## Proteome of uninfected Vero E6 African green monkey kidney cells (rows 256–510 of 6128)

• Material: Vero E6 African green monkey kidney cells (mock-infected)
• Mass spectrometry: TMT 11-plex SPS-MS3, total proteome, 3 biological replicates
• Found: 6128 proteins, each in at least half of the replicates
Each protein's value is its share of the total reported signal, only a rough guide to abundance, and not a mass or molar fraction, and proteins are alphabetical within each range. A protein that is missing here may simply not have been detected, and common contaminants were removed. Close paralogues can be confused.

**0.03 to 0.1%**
• A0A0D9QYI0 (Metallothionein)
• A0A0D9QZR7 (DnaJ homolog subfamily A member 2)
• A0A0D9R2G2 (Prefoldin subunit 3)
• A0A0D9R8S9 (Protein phosphatase 1 regulatory inhibitor subunit 2)
• A0A0D9RBW5 (Ribosomal protein L36a)
• A0A0D9RG87 (10 kDa heat shock protein, mitochondrial)
• A0A0D9RHG3 (Phosphoglycerate kinase)
• A0A0D9RKW2 (High mobility group protein B3)
• A0A0D9RS20 (Peptidylprolyl isomerase)
• A0A0D9S0B5 (Beta-glucuronidase)
• A0A0D9S9P4 (Elongation factor 1-beta)
• A0A0D9SA58 (Phosphoglycerate mutase)
• A0A0D9SAB7 (Ribosomal_L18_c domain-containing protein)
• A0A0D9SAF6 (ADF-H domain-containing protein)
• A0A0D9SAI6 (Peptidyl-prolyl cis-trans isomerase D)
• A0A0D9SBL1 (WD_REPEATS_REGION domain-containing protein)
• A0A0D9SBN8 (S4 RNA-binding domain-containing protein)
• A0A0D9SC51 (Ribosomal protein L32)
• A0A0D9SCH7 (Large ribosomal subunit protein uL13)
• A0A0D9SCZ5 (Ubiquitin-like domain-containing protein)
• A0A0D9SE02 (Thymosin beta)
• A0A0D9SE10 (WD40 repeat-containing protein SMU1)
• ABCB1 (ATP binding cassette subfamily B member 1)
• ACIN1 (Apoptotic chromatin condensation inducer 1)
• ACO2 (Aconitate hydratase, mitochondrial)
• ACSL3 (Acyl-CoA synthetase long chain family member 3)
• ACTN4 (Actinin alpha 4)
• ACTR1B (Actin related protein 1B)
• ACTR3 (Actin related protein 3)
• ADAR (Adenosine deaminase RNA specific)
• AK2 (Adenylate kinase 2, mitochondrial)
• AKAP12 (A-kinase anchoring protein 12)
• AKR1C3 (Aldo-keto reductase family 1 member C3)
• ANP32A (Acidic nuclear phosphoprotein 32 family member A)
• API5 (Apoptosis inhibitor 5)
• ARF6 (ADP ribosylation factor 6)
• ARHGAP29 (Rho GTPase activating protein 29)
• ARMT1 (Acidic residue methyltransferase 1)
• ARPC1B (Actin-related protein 2/3 complex subunit)
• ARPC2 (Arp2/3 complex 34 kDa subunit)
• ATP2B1 (Calcium-transporting ATPase)
• BICC1 (BicC family RNA binding protein 1)
• BRIX1 (Biogenesis of ribosomes BRX1)
• C19orf53 (Chromosome 19 open reading frame 53)
• CAB39 (Calcium binding protein 39)
• CAD (Carbamoyl-phosphate synthetase 2, aspartate transcarbamylase, and dihydroorotase)
• CAPZB (F-actin-capping protein subunit beta)
• CAV1 (Caveolin)
• CCAR1 (Cell division cycle and apoptosis regulator 1)
• CCT4 (T-complex protein 1 subunit delta)
• CD2AP (CD2 associated protein)
• CDH6 (Cadherin 6)
• CETN2 (Centrin 2)
• CHD4 (Chromodomain-helicase-DNA-binding protein 4)
• CKAP4 (Cytoskeleton associated protein 4)
• CKAP5 (Cytoskeleton associated protein 5)
• CLIC4 (Chloride intracellular channel protein)
• CLTCL1 (Clathrin heavy chain)
• COPB1 (Coatomer subunit beta)
• COPG1 (Coatomer subunit gamma)
• CRKL (CRK like proto-oncogene, adaptor protein)
• CS (Citrate synthase)
• CSDE1 (Cold shock domain containing E1)
• CTNNA1 (Catenin alpha 1)
• CTSD (Cathepsin D)
• CUL4A (Cullin 4A)
• CWF19L1 (CWF19 like cell cycle control factor 1)
• CYP20A1 (Cytochrome P450 family 20 subfamily A member 1)
• CYP3A5 (Cytochrome P450 family 3 subfamily A member 5)
• DBN1 (Drebrin 1)
• DCTN3 (Dynactin subunit 3)
• DECR1 (2,4-dienoyl-CoA reductase 1)
• DENR (Density-regulated protein)
• DLD (Dihydrolipoyl dehydrogenase)
• DNAJC9 (DnaJ heat shock protein family (Hsp40) member C9)
• DOCK10 (Dedicator of cytokinesis 10)
• DPYSL3 (Dihydropyrimidinase like 3)
• DYNC1LI1 (Dynein light intermediate chain)
• DYNLL1 (Dynein light chain)
• EBNA1BP2 (EBNA1 binding protein 2)
• EEA1 (Early endosome antigen 1)
• EEF1D (Elongation factor 1-delta)
• EFHD2 (EF-hand domain family member D2)
• EIF3C (Eukaryotic translation initiation factor 3 subunit C)
• EIF3I (Eukaryotic translation initiation factor 3 subunit I)
• EIF4G2 (Eukaryotic translation initiation factor 4 gamma 2)
• EIF5B (Eukaryotic translation initiation factor 5B)
• ENO3 (Enolase 3)
• EPB41L1 (Erythrocyte membrane protein band 4.1 like 1)
• ERP44 (Endoplasmic reticulum protein 44)
• EZR (Ezrin)
• FAM50A (Family with sequence similarity 50 member A)
• FARSB (Phenylalanyl-tRNA synthetase subunit beta)
• GART (Trifunctional purine biosynthetic protein adenosine-3)
• GATD3 (Glutamine amidotransferase class 1 domain containing 3)
• GDI1 (Rab GDP dissociation inhibitor)
• GFM1 (Elongation factor G, mitochondrial)
• GLRX3 (Glutaredoxin 3)
• GLUD1 (ELFV_dehydrog domain-containing protein)
• GNPDA1 (Glucosamine-6-phosphate isomerase)
• GOT1 (Aspartate aminotransferase)
• GPC4 (Glypican 4)
• GSS (Glutathione synthetase)
• GTF2I (General transcription factor IIi)
• GTPBP4 (Nucleolar GTP-binding protein 1)
• H2AC4 (Histone H2A)
• HADHA (Hydroxyacyl-CoA dehydrogenase trifunctional multienzyme complex subunit alpha)
• HARS (Histidyl-tRNA synthetase)
• HECTD1 (HECT domain E3 ubiquitin protein ligase 1)
• HIST1H1B (Histone cluster 1 H1 family member b)
• HK2 (Hexokinase 2)
• HLTF (Helicase like transcription factor)
• HNRNPA2B1 (Heterogeneous nuclear ribonucleoprotein A2/B1)
• HNRNPA3 (Heterogeneous nuclear ribonucleoprotein A3)
• HSPB1 (Heat shock protein family B (small) member 1)
• IGF2BP3 (Insulin like growth factor 2 mRNA binding protein 3)
• IGF2R (Insulin like growth factor 2 receptor)
• IMMT (MICOS complex subunit MIC60)
• IMPDH (Inosine-5'-monophosphate dehydrogenase)
• IPO7 (Importin 7)
• ITGA3 (Integrin subunit alpha 3)
• ITGB1 (Integrin beta)
• ITGB3 (Integrin beta)
• KHSRP (KH-type splicing regulatory protein)
• LAP3 (Leucine aminopeptidase 3)
• LARS (Leucyl-tRNA synthetase)
• LPP (LIM domain containing preferred translocation partner in lipoma)
• LRPAP1 (LDL receptor related protein associated protein 1)
• LRRC59 (Leucine rich repeat containing 59)
• LUC7L2 (LUC7 like 2, pre-mRNA splicing factor)
• LYPLA2 (Lysophospholipase 2)
• MAPRE2 (Microtubule associated protein RP/EB family member 2)
• MAPRE3 (Microtubule associated protein RP/EB family member 3)
• MARCKS (Myristoylated alanine rich protein kinase C substrate)
• MAT2A (S-adenosylmethionine synthase)
• MATR3 (Matrin-3)
• MCM3 (DNA helicase)
• MCM4 (DNA helicase)
• MCMBP (Minichromosome maintenance complex binding protein)
• MDH1 (Malate dehydrogenase)
• MRPL4 (Mitochondrial ribosomal protein L4)
• MTHFD1 (Methylenetetrahydrofolate dehydrogenase, cyclohydrolase and formyltetrahydrofolate synthetase 1)
• MVP (Major vault protein)
• MYL12B (Myosin light chain 12B)
• MYL6B (Myosin light chain 6B)
• NAA15 (N(alpha)-acetyltransferase 15, NatA auxiliary subunit)
• NANS (N-acetylneuraminate synthase)
• NARS (Asparaginyl-tRNA synthetase)
• NCKAP1 (NCK associated protein 1)
• NDUFA7 (NADH dehydrogenase [ubiquinone] 1 alpha subcomplex subunit 7)
• NOP56 (NOP56 ribonucleoprotein)
• NPC2 (NPC intracellular cholesterol transporter 2)
• NSF (N-ethylmaleimide sensitive factor, vesicle fusing ATPase)
• NT5DC1 (5'-nucleotidase domain containing 1)
• NUDT9 (Nudix hydrolase 9)
• NUP153 (Nucleoporin 153)
• NUP155 (Nucleoporin 155)
• NUP93 (Nuclear pore complex protein Nup93)
• OAT (Ornithine aminotransferase)
• PAK2 (Non-specific serine/threonine protein kinase)
• PCCB (Propionyl-CoA carboxylase subunit beta)
• PDCD11 (Programmed cell death 11)
• PDIA6 (Protein disulfide isomerase family A member 6)
• PEA15 (Proliferation and apoptosis adaptor protein 15)
• PFAS (Phosphoribosylformylglycinamidine synthase)
• PFKM (ATP-dependent 6-phosphofructokinase)
• PHF6 (PHD finger protein 6)
• PHLDB1 (Pleckstrin homology like domain family B member 1)
• PITRM1 (Pitrilysin metallopeptidase 1)
• PLS1 (Plastin 1)
• POLR2A (DNA-directed RNA polymerase subunit)
• PPIE (Peptidyl-prolyl cis-trans isomerase E)
• PPL (Periplakin)
• PPM1G (Protein phosphatase, Mg2+/Mn2+ dependent 1G)
• PPME1 (Protein phosphatase methylesterase 1)
• PPP2CA (Serine/threonine-protein phosphatase)
• PPP2R5D (Serine/threonine-protein phosphatase 2A 56 kDa regulatory subunit)
• PRDX3 (Thioredoxin domain-containing protein)
• PREB (Prolactin regulatory element binding)
• PSAP (Prosaposin)
• PSMA5 (Proteasome subunit alpha type)
• PTPN11 (Tyrosine-protein phosphatase non-receptor type)
• PTRH2 (Peptidyl-tRNA hydrolase 2)
• PYGL (Alpha-1,4 glucan phosphorylase)
• QDPR (Quinoid dihydropteridine reductase)
• RAB3GAP2 (RAB3 GTPase activating non-catalytic protein subunit 2)
• RACK1 (Receptor for activated C kinase 1)
• RAD23B (RAD23 homolog B, nucleotide excision repair protein)
• RALY (RALY heterogeneous nuclear ribonucleoprotein)
• RANBP3 (RAN binding protein 3)
• RANGAP1 (Ran GTPase activating protein 1)
• RARS (Arginyl-tRNA synthetase)
• RFC4 (Replication factor C subunit 4)
• RIF1 (Replication timing regulatory factor 1)
• RNPEP (Arginyl aminopeptidase)
• RPL26 (Ribosomal protein L26)
• RPL8 (Ribosomal protein L8)
• RPLP2 (Ribosomal protein lateral stalk subunit P2)
• RPS11 (Ribosomal protein S11)
• RPS6KA3 (Ribosomal protein S6 kinase)
• S100A6 (Protein S100)
• SEC31A (SEC31 homolog A, COPII coat complex component)
• SERPINH1 (Serpin family H member 1)
• SF3A1 (Splicing factor 3a subunit 1)
• SF3B1 (Splicing factor 3b subunit 1)
• SF3B2 (Splicing factor 3b subunit 2)
• SGTA (Small glutamine rich tetratricopeptide repeat containing alpha)
• SLK (STE20 like kinase)
• SMARCA5 (SWI/SNF related, matrix associated, actin dependent regulator of chromatin, subfamily a, member 5)
• SMC3 (Structural maintenance of chromosomes protein)
• SNAP29 (Synaptosome associated protein 29)
• SND1 (Staphylococcal nuclease domain-containing protein)
• SNRPC (U1 small nuclear ribonucleoprotein C)
• SNRPD2 (Small nuclear ribonucleoprotein Sm D2)
• SON (SON DNA binding protein)
• SORBS3 (Sorbin and SH3 domain containing 3)
• SPAG9 (Sperm associated antigen 9)
• SQOR (Pyr_redox_2 domain-containing protein)
• SRRT (Serrate, RNA effector molecule)
• SSB (Small RNA binding exonuclease protection factor La)
• SSBP1 (Single stranded DNA binding protein 1)
• ST13 (ST13 Hsp70 interacting protein)
• TAGLN2 (Transgelin)
• TARS (Threonyl-tRNA synthetase)
• TBC1D8B (TBC1 domain family member 8B)
• TBC1D9B (TBC1 domain family member 9B)
• TES (Testin LIM domain protein)
• TFAM (Transcription factor A, mitochondrial)
• TFRC (Transferrin receptor)
• TGM2 (Transglutaminase 2)
• THOC1 (THO complex 1)
• THYN1 (Thymocyte nuclear protein 1)
• TNPO3 (Transportin 3)
• TOMM70 (Translocase of outer mitochondrial membrane 70)
• TOP1 (DNA topoisomerase I)
• TOP2B (DNA topoisomerase 2)
• TPI1 (Triosephosphate isomerase)
• TPM1 (Tropomyosin 1)
• TUBB2A (Tubulin beta chain)
• TUBG1 (Tubulin gamma chain)
• UBA1 (Ubiquitin like modifier activating enzyme 1)
• UBA2 (SUMO-activating enzyme subunit 2)
• UBA6 (Ubiquitin like modifier activating enzyme 6)
• UBFD1 (Ubiquitin family domain containing 1)
• UNC45A (Unc-45 myosin chaperone A)
• UPF1 (UPF1 RNA helicase and ATPase)
• UTRN (Utrophin)
• VARS (Valyl-tRNA synthetase)
• VCAN (Versican)
• VCP (Valosin containing protein)
• WDR1 (WD repeat domain 1)
• WDR5 (WD repeat domain 5)
• XPO1 (Exportin 1)
• YWHAG (Tyrosine 3-monooxygenase/tryptophan 5-monooxygenase activation protein gamma)
• ZC3H15 (Zinc finger CCCH-type containing 15)